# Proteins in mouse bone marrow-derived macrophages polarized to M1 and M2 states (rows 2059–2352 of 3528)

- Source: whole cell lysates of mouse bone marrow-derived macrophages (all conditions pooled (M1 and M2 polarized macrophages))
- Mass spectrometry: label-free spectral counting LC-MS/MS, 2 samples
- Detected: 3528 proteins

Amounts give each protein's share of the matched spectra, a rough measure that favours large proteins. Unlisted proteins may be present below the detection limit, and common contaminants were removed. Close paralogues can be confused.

| rank | gene name | name | amount (ppm) | detected in |
| --- | --- | --- | --- | --- |
| 2059 | Fcgr4 | Low affinity immunoglobulin gamma Fc region receptor III-A | 110 | 1/2 |
| 2060 | Cluh | Clustered mitochondria protein homolog | 100 | 1/2 |
| 2061 | Adam8 | Disintegrin and metalloproteinase domain-containing protein 8 | 100 | 1/2 |
| 2062 | Serpinb9b | R86 | 100 | 2/2 |
| 2063 | Ndufs6 | NADH dehydrogenase [ubiquinone] iron-sulfur protein 6, mitochondrial | 100 | 2/2 |
| 2064 | Ctps1 | CTP synthase 1 | 100 | 2/2 |
| 2065 | Decr1 | 2,4-dienoyl-CoA reductase [(3E)-enoyl-CoA-producing], mitochondrial | 100 | 2/2 |
| 2066 | Zpr1 | Zinc finger protein ZPR1 | 100 | 2/2 |
| 2067 | Usp8 | Ubiquitin carboxyl-terminal hydrolase 8 | 100 | 2/2 |
| 2068 | Hgs | Hepatocyte growth factor-regulated tyrosine kinase substrate | 100 | 2/2 |
| 2069 | Magt1 | Dolichyl-diphosphooligosaccharide--protein glycosyltransferase subunit MAGT1 | 100 | 2/2 |
| 2070 | Ufsp2 | Ufm1-specific protease 2 | 100 | 2/2 |
| 2071 | Os9 | Protein OS-9 | 100 | 2/2 |
| 2072 | Sumo2 | Small ubiquitin-related modifier 2 | 100 | 2/2 |
| 2073 | Strip1 | Striatin-interacting protein 1 | 100 | 2/2 |
| 2074 | Hpgds | Hematopoietic prostaglandin D synthase | 100 | 2/2 |
| 2075 | Glrx5 | Glutaredoxin-related protein 5, mitochondrial | 100 | 2/2 |
| 2076 | Mms19 | MMS19 nucleotide excision repair protein homolog | 100 | 2/2 |
| 2077 | Prkar2a | cAMP-dependent protein kinase type II-alpha regulatory subunit | 100 | 2/2 |
| 2078 | Mink1 | Misshapen-like kinase 1 | 100 | 2/2 |
| 2079 | Snx12 | Sorting nexin-12 | 100 | 2/2 |
| 2080 | Ciao1 | Probable cytosolic iron-sulfur protein assembly protein CIAO1 | 100 | 2/2 |
| 2081 | Poglut3 | Protein O-glucosyltransferase 3 | 100 | 2/2 |
| 2082 | Abcd3 | ATP-binding cassette sub-family D member 3 | 100 | 2/2 |
| 2083 | Fmr1 | Fragile X messenger ribonucleoprotein 1 | 100 | 2/2 |
| 2084 | Ubqln2 | Ubiquilin-2 | 100 | 2/2 |
| 2085 | Hmbs | Porphobilinogen deaminase | 100 | 2/2 |
| 2086 | Gamt | Guanidinoacetate N-methyltransferase | 100 | 2/2 |
| 2087 | Q8C2M4 | Leucine-rich repeat and calponin homology domain-containing protein 4 | 100 | 2/2 |
| 2088 | Q91V76 | Ester hydrolase C11orf54 homolog | 100 | 2/2 |
| 2089 | Snrpf | Small nuclear ribonucleoprotein F | 100 | 2/2 |
| 2090 | Wdr5 | WD repeat-containing protein 5 | 100 | 2/2 |
| 2091 | Ppil1 | Peptidyl-prolyl cis-trans isomerase-like 1 | 100 | 2/2 |
| 2092 | Lypla1 | Acyl-protein thioesterase 1 | 100 | 2/2 |
| 2093 | Tnfaip8 | Tumor necrosis factor alpha-induced protein 8 | 100 | 2/2 |
| 2094 | Ufm1 | Ubiquitin-fold modifier 1 | 100 | 2/2 |
| 2095 | Zw10 | Centromere/kinetochore protein zw10 homolog | 100 | 2/2 |
| 2096 | Xpo7 | Exportin-7 | 100 | 2/2 |
| 2097 | Adpgk | ADP-dependent glucokinase | 100 | 2/2 |
| 2098 | Mrps27 | Small ribosomal subunit protein mS27 | 100 | 2/2 |
| 2099 | Eif1 | Eukaryotic translation initiation factor 1 | 100 | 2/2 |
| 2100 | Nubp1 | Cytosolic Fe-S cluster assembly factor NUBP1 | 100 | 2/2 |
| 2101 | Atp5mf | ATP synthase F(0) complex subunit f, mitochondrial | 100 | 2/2 |
| 2102 | Ergic1 | Endoplasmic reticulum-Golgi intermediate compartment protein 1 | 100 | 2/2 |
| 2103 | Ppp6c | Serine/threonine-protein phosphatase 6 catalytic subunit | 100 | 2/2 |
| 2104 | Chmp3 | Charged multivesicular body protein 3 | 100 | 2/2 |
| 2105 | Nt5c | 5'(3')-deoxyribonucleotidase, cytosolic type | 100 | 2/2 |
| 2106 | Mesd | LRP chaperone MESD | 100 | 2/2 |
| 2107 | Fuca2 | Plasma alpha-L-fucosidase | 100 | 2/2 |
| 2108 | Uqcrb | Cytochrome b-c1 complex subunit 7 | 100 | 2/2 |
| 2109 | Prps2 | Ribose-phosphate pyrophosphokinase 2 | 100 | 2/2 |
| 2110 | Akr7a2 | Aflatoxin B1 aldehyde reductase member 2 | 100 | 2/2 |
| 2111 | Arih1 | E3 ubiquitin-protein ligase ARIH1 | 100 | 2/2 |
| 2112 | Nagpa | N-acetylglucosamine-1-phosphodiester alpha-N-acetylglucosaminidase | 100 | 2/2 |
| 2113 | Agk | Acylglycerol kinase, mitochondrial | 100 | 2/2 |
| 2114 | Nat10 | RNA cytidine acetyltransferase | 100 | 2/2 |
| 2115 | Pofut1 | GDP-fucose protein O-fucosyltransferase 1 | 100 | 2/2 |
| 2116 | Rbm8a | RNA-binding protein 8A | 100 | 2/2 |
| 2117 | Rps15 | Small ribosomal subunit protein uS19 | 100 | 2/2 |
| 2118 | Adam9 | Disintegrin and metalloproteinase domain-containing protein 9 | 100 | 2/2 |
| 2119 | Ralb | Ras-related protein Ral-B | 100 | 2/2 |
| 2120 | Commd7 | COMM domain-containing protein 7 | 100 | 2/2 |
| 2121 | Trnt1 | CCA tRNA nucleotidyltransferase 1, mitochondrial | 100 | 2/2 |
| 2122 | Rbm28 | RNA-binding protein 28 | 100 | 2/2 |
| 2123 | Pgm2l1 | Glucose 1,6-bisphosphate synthase | 100 | 2/2 |
| 2124 | Nisch | Nischarin | 100 | 2/2 |
| 2125 | Rheb | GTP-binding protein Rheb | 100 | 2/2 |
| 2126 | Pnn | Pinin | 100 | 2/2 |
| 2127 | Preb | Guanine nucleotide-exchange factor SEC12 | 100 | 2/2 |
| 2128 | Lemd3 | Inner nuclear membrane protein Man1 | 100 | 2/2 |
| 2129 | Slc7a8 | Large neutral amino acids transporter small subunit 2 | 100 | 2/2 |
| 2130 | Cux1 | Homeobox protein cut-like 1 | 100 | 2/2 |
| 2131 | Ndufa8 | NADH dehydrogenase [ubiquinone] 1 alpha subcomplex subunit 8 | 100 | 2/2 |
| 2132 | Thoc6 | THO complex subunit 6 homolog | 100 | 2/2 |
| 2133 | Bcas2 | Pre-mRNA-splicing factor SPF27 | 100 | 2/2 |
| 2134 | Mthfd2 | Bifunctional methylenetetrahydrofolate dehydrogenase/cyclohydrolase, mitochondrial | 100 | 2/2 |
| 2135 | Arfip1 | Arfaptin-1 | 100 | 2/2 |
| 2136 | Mix23 | Protein MIX23 | 100 | 2/2 |
| 2137 | Psmd10 | 26S proteasome non-ATPase regulatory subunit 10 | 100 | 2/2 |
| 2138 | Ppp6r1 | Serine/threonine-protein phosphatase 6 regulatory subunit 1 | 100 | 2/2 |
| 2139 | Cbx1 | Chromobox protein homolog 1 | 100 | 2/2 |
| 2140 | Dbt | Lipoamide acyltransferase component of branched-chain alpha-keto acid dehydrogenase complex, mitochondrial | 100 | 2/2 |
| 2141 | Uqcrq | Cytochrome b-c1 complex subunit 8 | 100 | 2/2 |
| 2142 | Ndufs8 | NADH dehydrogenase [ubiquinone] iron-sulfur protein 8, mitochondrial | 100 | 2/2 |
| 2143 | Ptprj | Receptor-type tyrosine-protein phosphatase eta | 100 | 2/2 |
| 2144 | Tfg | TFG protein | 100 | 2/2 |
| 2145 | Ppp1r2 | Protein phosphatase inhibitor 2 | 100 | 2/2 |
| 2146 | Acadsb | Short/branched chain specific acyl-CoA dehydrogenase, mitochondrial | 100 | 2/2 |
| 2147 | Sarnp | SAP domain-containing ribonucleoprotein | 100 | 2/2 |
| 2148 | Rnaseh2a | Ribonuclease H2 subunit A | 100 | 2/2 |
| 2149 | Lrrc40 | Leucine-rich repeat-containing protein 40 | 100 | 2/2 |
| 2150 | Nxf1 | Nuclear RNA export factor 1 | 100 | 2/2 |
| 2151 | Dhx29 | ATP-dependent RNA helicase DHX29 | 100 | 2/2 |
| 2152 | Gsk3a | Glycogen synthase kinase-3 alpha | 100 | 2/2 |
| 2153 | Rela | Transcription factor p65 | 100 | 2/2 |
| 2154 | Ric8a | Chaperone Ric-8A | 100 | 2/2 |
| 2155 | Srsf11 | Serine and arginine-rich splicing factor 11 | 100 | 2/2 |
| 2156 | Vamp8 | Vesicle-associated membrane protein 8 | 100 | 2/2 |
| 2157 | Irf2bpl | Probable E3 ubiquitin-protein ligase IRF2BPL | 100 | 2/2 |
| 2158 | Atp6ap1 | V-type proton ATPase subunit S1 | 100 | 2/2 |
| 2159 | Srrm1 | Serine/arginine repetitive matrix protein 1 | 100 | 2/2 |
| 2160 | Dpm1 | Dolichol-phosphate mannosyltransferase subunit 1 | 100 | 2/2 |
| 2161 | Dok3 | Docking protein 3 | 100 | 2/2 |
| 2162 | Gtf2f2 | General transcription factor IIF subunit 2 | 100 | 2/2 |
| 2163 | Magohb | Protein mago nashi homolog 2 | 100 | 2/2 |
| 2164 | Stxbp1 | Syntaxin-binding protein 1 | 100 | 2/2 |
| 2165 | Rab9a | Ras-related protein Rab-9A | 100 | 2/2 |
| 2166 | Q3UWH9 | Peptidyl-prolyl cis-trans isomerase | 100 | 2/2 |
| 2167 | Stk3 | Serine/threonine-protein kinase 3 | 100 | 2/2 |
| 2168 | Pik3r1 | Phosphatidylinositol 3-kinase regulatory subunit alpha | 100 | 2/2 |
| 2169 | Wdr37 | WD repeat-containing protein 37 | 100 | 2/2 |
| 2170 | Erbin | Erbin | 100 | 2/2 |
| 2171 | Pi4k2a | Phosphatidylinositol 4-kinase type 2-alpha | 100 | 2/2 |
| 2172 | Slc28a2 | Sodium/nucleoside cotransporter 2 | 100 | 2/2 |
| 2173 | Igf2bp2 | Insulin-like growth factor 2 mRNA-binding protein 2 | 100 | 2/2 |
| 2174 | Nmi | N-myc-interactor | 100 | 2/2 |
| 2175 | Gtf2b | Transcription initiation factor IIB | 100 | 2/2 |
| 2176 | Ik | Protein Red | 100 | 2/2 |
| 2177 | Kdm1a | Lysine-specific histone demethylase 1A | 100 | 2/2 |
| 2178 | Rab11fip1 | Rab11 family-interacting protein 1 | 100 | 2/2 |
| 2179 | Coro2a | Coronin-2A | 100 | 2/2 |
| 2180 | Sting1 | Stimulator of interferon genes protein | 100 | 1/2 |
| 2181 | Rsad2 | S-adenosylmethionine-dependent nucleotide dehydratase RSAD2 | 100 | 1/2 |
| 2182 | Casp6 | Caspase-6 | 93 | 1/2 |
| 2183 | Nrp1 | Neuropilin-1 | 93 | 1/2 |
| 2184 | Galnt6 | Polypeptide N-acetylgalactosaminyltransferase 6 | 93 | 2/2 |
| 2185 | Cdk1 | Cyclin-dependent kinase 1 | 93 | 2/2 |
| 2186 | Atp1a3 | Sodium/potassium-transporting ATPase subunit alpha-3 | 93 | 2/2 |
| 2187 | Naa10 | N-alpha-acetyltransferase 10 | 93 | 2/2 |
| 2188 | Etfdh | Electron transfer flavoprotein-ubiquinone oxidoreductase, mitochondrial | 93 | 2/2 |
| 2189 | Zzef1 | Zinc finger ZZ-type and EF-hand domain-containing protein 1 | 93 | 2/2 |
| 2190 | Pld3 | 5'-3' exonuclease PLD3 | 93 | 2/2 |
| 2191 | Pde12 | 2',5'-phosphodiesterase 12 | 93 | 2/2 |
| 2192 | Ampd2 | AMP deaminase 2 | 93 | 2/2 |
| 2193 | Arhgap12 | Rho GTPase-activating protein 12 | 93 | 2/2 |
| 2194 | Hist2h2aa1 | Histone H2A type 2-A | 93 | 2/2 |
| 2195 | Reep5 | Receptor expression-enhancing protein 5 | 92 | 2/2 |
| 2196 | Golph3l | Golgi phosphoprotein 3-like | 92 | 2/2 |
| 2197 | Gbf1 | Golgi-specific brefeldin A-resistance guanine nucleotide exchange factor 1 | 92 | 2/2 |
| 2198 | Pdhx | Pyruvate dehydrogenase protein X component, mitochondrial | 92 | 2/2 |
| 2199 | Ptpn7 | Tyrosine-protein phosphatase non-receptor type 7 | 92 | 2/2 |
| 2200 | Ldlrap1 | Low density lipoprotein receptor adapter protein 1 | 92 | 2/2 |
| 2201 | Bola2 | BolA-like protein 2 | 92 | 2/2 |
| 2202 | Prmt5 | Protein arginine N-methyltransferase 5 | 92 | 2/2 |
| 2203 | Gale | UDP-glucose 4-epimerase | 92 | 2/2 |
| 2204 | Skic3 | Superkiller complex protein 3 | 92 | 2/2 |
| 2205 | Iqsec1 | IQ motif and SEC7 domain-containing protein 1 | 92 | 2/2 |
| 2206 | Exosc4 | Exosome complex component RRP41 | 92 | 2/2 |
| 2207 | Exoc3 | Exocyst complex component 3 | 92 | 2/2 |
| 2208 | Mvd | Diphosphomevalonate decarboxylase | 92 | 2/2 |
| 2209 | Psmg1 | Proteasome assembly chaperone 1 | 92 | 2/2 |
| 2210 | Nt5dc2 | 5'-nucleotidase domain containing 2 | 92 | 2/2 |
| 2211 | Clpx | ATP-dependent clpX-like chaperone, mitochondrial | 92 | 2/2 |
| 2212 | Mpc2 | Mitochondrial pyruvate carrier 2 | 92 | 2/2 |
| 2213 | Mrps22 | Small ribosomal subunit protein mS22 | 92 | 2/2 |
| 2214 | Timm8a1 | Mitochondrial import inner membrane translocase subunit Tim8 A | 92 | 2/2 |
| 2215 | Eif2b2 | Translation initiation factor eIF2B subunit beta | 92 | 2/2 |
| 2216 | Mdp1 | Magnesium-dependent phosphatase 1 | 92 | 2/2 |
| 2217 | Comtd1 | Catechol O-methyltransferase domain-containing protein 1 | 92 | 2/2 |
| 2218 | Fndc3b | Fibronectin type III domain-containing protein 3B | 92 | 2/2 |
| 2219 | Kcmf1 | E3 ubiquitin-protein ligase KCMF1 | 92 | 2/2 |
| 2220 | Smad2 | Mothers against decapentaplegic homolog 2 | 92 | 2/2 |
| 2221 | Hdhd2 | Haloacid dehalogenase-like hydrolase domain-containing protein 2 | 92 | 2/2 |
| 2222 | Rbx1 | E3 ubiquitin-protein ligase RBX1 | 92 | 2/2 |
| 2223 | Dnajb4 | DnaJ homolog subfamily B member 4 | 92 | 2/2 |
| 2224 | Nbas | Neuroblastoma amplified sequence | 92 | 2/2 |
| 2225 | Trip12 | E3 ubiquitin-protein ligase TRIP12 | 92 | 2/2 |
| 2226 | Dnajc2 | DnaJ homolog subfamily C member 2 | 92 | 2/2 |
| 2227 | Tial1 | Nucleolysin TIAR | 92 | 2/2 |
| 2228 | Bop1 | Ribosome biogenesis protein BOP1 | 92 | 2/2 |
| 2229 | Ahcyl1 | S-adenosylhomocysteine hydrolase-like protein 1 | 92 | 2/2 |
| 2230 | Stk11ip | Serine/threonine-protein kinase 11-interacting protein | 92 | 2/2 |
| 2231 | Tmem106a | Transmembrane protein 106A | 92 | 2/2 |
| 2232 | Arfgap1 | ADP-ribosylation factor GTPase-activating protein 1 | 92 | 2/2 |
| 2233 | Sypl1 | Synaptophysin-like protein 1 | 92 | 2/2 |
| 2234 | Ddx3y | ATP-dependent RNA helicase DDX3Y | 92 | 2/2 |
| 2235 | Lypla2 | Acyl-protein thioesterase 2 | 92 | 2/2 |
| 2236 | Armc8 | Armadillo repeat-containing protein 8 | 92 | 2/2 |
| 2237 | Abhd11 | sn-1-specific diacylglycerol lipase ABHD11 | 92 | 2/2 |
| 2238 | Hmga2 | High mobility group protein HMGI-C | 92 | 2/2 |
| 2239 | Emc7 | Endoplasmic reticulum membrane protein complex subunit 7 | 92 | 2/2 |
| 2240 | Washc1 | WASH complex subunit 1 | 92 | 2/2 |
| 2241 | Ntpcr | Cancer-related nucleoside-triphosphatase homolog | 92 | 2/2 |
| 2242 | Lsm3 | U6 snRNA-associated Sm-like protein LSm3 | 92 | 2/2 |
| 2243 | Stx5 | Syntaxin-5 | 92 | 2/2 |
| 2244 | Xpot | Exportin-T | 92 | 2/2 |
| 2245 | Apoe | Apolipoprotein E | 92 | 2/2 |
| 2246 | Lsm4 | U6 snRNA-associated Sm-like protein LSm4 | 92 | 2/2 |
| 2247 | Vwa8 | von Willebrand factor A domain-containing protein 8 | 92 | 2/2 |
| 2248 | Exoc7 | Exocyst complex component 7 | 92 | 2/2 |
| 2249 | Rer1 | Protein RER1 | 92 | 2/2 |
| 2250 | Nubp2 | Cytosolic Fe-S cluster assembly factor NUBP2 | 92 | 2/2 |
| 2251 | Gpsm3 | G-protein-signaling modulator 3 | 92 | 2/2 |
| 2252 | Faf1 | FAS-associated factor 1 | 92 | 2/2 |
| 2253 | C1qb | Complement C1q subcomponent subunit B | 92 | 2/2 |
| 2254 | Hacd3 | Very-long-chain (3R)-3-hydroxyacyl-CoA dehydratase 3 | 92 | 2/2 |
| 2255 | Spcs3 | Signal peptidase complex subunit 3 | 92 | 2/2 |
| 2256 | Arl1 | ADP-ribosylation factor-like protein 1 | 92 | 2/2 |
| 2257 | Ascc3 | Activating signal cointegrator 1 complex subunit 3 | 92 | 2/2 |
| 2258 | Kpna6 | Importin subunit alpha-7 | 92 | 2/2 |
| 2259 | Prkag1 | 5'-AMP-activated protein kinase subunit gamma-1 | 92 | 2/2 |
| 2260 | Psmb5 | Proteasome subunit beta type-5 | 92 | 2/2 |
| 2261 | Vti1b | Vesicle transport through interaction with t-SNAREs homolog 1B | 92 | 2/2 |
| 2262 | Thumpd3 | tRNA (guanine(6)-N(2))-methyltransferase THUMP3 | 92 | 2/2 |
| 2263 | Arsb | Arylsulfatase B | 92 | 2/2 |
| 2264 | Rps6ka1 | Ribosomal protein S6 kinase alpha-1 | 92 | 2/2 |
| 2265 | Gabpa | GA-binding protein alpha chain | 92 | 2/2 |
| 2266 | Commd6 | COMM domain-containing protein 6 | 92 | 2/2 |
| 2267 | Ly86 | Lymphocyte antigen 86 | 92 | 2/2 |
| 2268 | Dera | Deoxyribose-phosphate aldolase | 92 | 2/2 |
| 2269 | Aga | N(4)-(beta-N-acetylglucosaminyl)-L-asparaginase | 92 | 2/2 |
| 2270 | Scamp3 | Secretory carrier-associated membrane protein 3 | 92 | 2/2 |
| 2271 | Seh1l | Nucleoporin SEH1 | 92 | 2/2 |
| 2272 | Tmem33 | Transmembrane protein 33 | 92 | 2/2 |
| 2273 | Ube2v2 | Ubiquitin-conjugating enzyme E2 variant 2 | 92 | 2/2 |
| 2274 | Rbm22 | Pre-mRNA-splicing factor RBM22 | 92 | 2/2 |
| 2275 | Luc7l3 | Luc7-like protein 3 | 92 | 2/2 |
| 2276 | Alg5 | Dolichyl-phosphate beta-glucosyltransferase | 92 | 2/2 |
| 2277 | Pspc1 | Paraspeckle component 1 | 92 | 2/2 |
| 2278 | Rexo2 | Oligoribonuclease, mitochondrial | 92 | 2/2 |
| 2279 | Tiprl | TIP41-like protein | 92 | 2/2 |
| 2280 | Grhpr | Glyoxylate reductase/hydroxypyruvate reductase | 92 | 2/2 |
| 2281 | Pip4k2c | Phosphatidylinositol 5-phosphate 4-kinase type-2 gamma | 92 | 2/2 |
| 2282 | Cbfb | Core-binding factor subunit beta | 92 | 2/2 |
| 2283 | Nipsnap3b | Protein NipSnap homolog 3B | 92 | 2/2 |
| 2284 | Mycbp | c-Myc-binding protein | 92 | 2/2 |
| 2285 | Gosr2 | Golgi SNAP receptor complex member 2 | 92 | 2/2 |
| 2286 | Lxn | Latexin | 92 | 2/2 |
| 2287 | Yif1b | Protein YIF1B | 92 | 2/2 |
| 2288 | Nup153 | Nuclear pore complex protein Nup153 | 92 | 2/2 |
| 2289 | Aaas | Aladin | 92 | 2/2 |
| 2290 | Commd8 | COMM domain-containing protein 8 | 92 | 2/2 |
| 2291 | Impdh1 | Inosine-5'-monophosphate dehydrogenase 1 | 92 | 2/2 |
| 2292 | Parvg | Gamma-parvin | 92 | 2/2 |
| 2293 | Casp7 | Caspase-7 | 92 | 2/2 |
| 2294 | Heatr5a | HEAT repeat-containing protein 5A | 92 | 2/2 |
| 2295 | Myl12a | Myosin, light chain 12A, regulatory, non-sarcomeric | 92 | 2/2 |
| 2296 | Rae1 | mRNA export factor | 92 | 2/2 |
| 2297 | Fxyd5 | FXYD domain-containing ion transport regulator 5 | 92 | 2/2 |
| 2298 | Mrpl1 | Large ribosomal subunit protein uL1m | 92 | 2/2 |
| 2299 | Lsm12 | Protein LSM12 | 92 | 2/2 |
| 2300 | Ncstn | Nicastrin | 92 | 2/2 |
| 2301 | Clpp | ATP-dependent Clp protease proteolytic subunit, mitochondrial | 92 | 2/2 |
| 2302 | Zranb2 | Zinc finger Ran-binding domain-containing protein 2 | 92 | 2/2 |
| 2303 | gag-pro-pol | Gag-Pol polyprotein | 92 | 2/2 |
| 2304 | Ciapin1 | Anamorsin | 92 | 2/2 |
| 2305 | Ppm1h | Protein phosphatase 1H | 92 | 2/2 |
| 2306 | Mtmr6 | Phosphatidylinositol-3,5-bisphosphate 3-phosphatase MTMR6 | 92 | 2/2 |
| 2307 | Ncln | BOS complex subunit NCLN | 92 | 2/2 |
| 2308 | Cpsf3 | Cleavage and polyadenylation specificity factor subunit 3 | 92 | 2/2 |
| 2309 | Pdk1 | [Pyruvate dehydrogenase (acetyl-transferring)] kinase isozyme 1, mitochondrial | 92 | 2/2 |
| 2310 | Nras | GTPase NRas | 92 | 2/2 |
| 2311 | Ap2s1 | AP-2 complex subunit sigma | 92 | 2/2 |
| 2312 | Prpsap1 | Phosphoribosyl pyrophosphate synthase-associated protein 1 | 92 | 2/2 |
| 2313 | Cyria | CYFIP-related Rac1 interactor A | 92 | 2/2 |
| 2314 | Aif1 | Allograft inflammatory factor 1 | 92 | 2/2 |
| 2315 | Dock7 | Dedicator of cytokinesis protein 7 | 92 | 2/2 |
| 2316 | Kif3b | Kinesin-like protein KIF3B | 92 | 2/2 |
| 2317 | Cpne2 | Copine-2 | 92 | 2/2 |
| 2318 | Nfatc2 | Nuclear factor of activated T-cells, cytoplasmic 2 | 92 | 2/2 |
| 2319 | Prpf4 | U4/U6 small nuclear ribonucleoprotein Prp4 | 92 | 2/2 |
| 2320 | Morc3 | MORC family CW-type zinc finger protein 3 | 92 | 2/2 |
| 2321 | Rprd2 | Regulation of nuclear pre-mRNA domain-containing protein 2 | 92 | 2/2 |
| 2322 | Hmga1 | High mobility group protein HMG-I/HMG-Y | 92 | 2/2 |
| 2323 | Scyl2 | SCY1-like protein 2 | 92 | 2/2 |
| 2324 | Smarce1 | SWI/SNF-related matrix-associated actin-dependent regulator of chromatin subfamily E member 1 | 92 | 2/2 |
| 2325 | Epb41 | Protein 4.1 | 92 | 2/2 |
| 2326 | Zc3h15 | Zinc finger CCCH domain-containing protein 15 | 92 | 2/2 |
| 2327 | Nup62 | Nuclear pore glycoprotein p62 | 92 | 2/2 |
| 2328 | Rab43 | Ras-related protein Rab-43 | 92 | 2/2 |
| 2329 | Supt6h | Transcription elongation factor SPT6 | 92 | 2/2 |
| 2330 | Paip1 | Polyadenylate-binding protein-interacting protein 1 | 92 | 2/2 |
| 2331 | Prkx | cAMP-dependent protein kinase catalytic subunit PRKX | 92 | 2/2 |
| 2332 | Ikbke | Inhibitor of nuclear factor kappa-B kinase subunit epsilon | 92 | 2/2 |
| 2333 | Smap1 | Stromal membrane-associated protein 1 | 92 | 2/2 |
| 2334 | Gys1 | Glycogen [starch] synthase, muscle | 91 | 2/2 |
| 2335 | Exoc5 | Exocyst complex component 5 | 91 | 2/2 |
| 2336 | Mark2 | Serine/threonine-protein kinase MARK2 | 91 | 2/2 |
| 2337 | Frmd8 | FERM domain-containing protein 8 | 91 | 2/2 |
| 2338 | Aoah | Acyloxyacyl hydrolase | 91 | 2/2 |
| 2339 | Lrrc8c | Volume-regulated anion channel subunit LRRC8C | 91 | 1/2 |
| 2340 | Trim21 | E3 ubiquitin-protein ligase TRIM21 | 91 | 1/2 |
| 2341 | Arid1a | AT-rich interactive domain-containing protein 1A | 91 | 1/2 |
| 2342 | Itga6 | Integrin alpha-6 | 91 | 1/2 |
| 2343 | Rrm2 | Ribonucleoside-diphosphate reductase subunit M2 | 81 | 1/2 |
| 2344 | Pals2 | Protein PALS2 | 81 | 1/2 |
| 2345 | Cryzl1 | Quinone oxidoreductase-like protein 1 | 81 | 1/2 |
| 2346 | Pdlim1 | PDZ and LIM domain protein 1 | 81 | 1/2 |
| 2347 | Emc3 | ER membrane protein complex subunit 3 | 81 | 2/2 |
| 2348 | Memo1 | Protein MEMO1 | 81 | 2/2 |
| 2349 | Dip2b | Disco-interacting protein 2 homolog B | 81 | 2/2 |
| 2350 | Ripk2 | Receptor-interacting serine/threonine-protein kinase 2 | 81 | 2/2 |
| 2351 | Rai14 | Ankycorbin | 81 | 2/2 |
| 2352 | Srp14 | Signal recognition particle 14 kDa protein | 81 | 2/2 |